NCU06300 – guanylate kinase in Neurospora crassa

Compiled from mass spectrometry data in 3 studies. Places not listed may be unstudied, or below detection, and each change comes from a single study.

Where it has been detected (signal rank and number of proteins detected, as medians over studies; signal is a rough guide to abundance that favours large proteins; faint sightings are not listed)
conidia | #710 of 3600 (1 study)
cultured cells | #800 of 3200 (2 studies, 670 to 930)
mycelium | #880 of 3600 (1 study)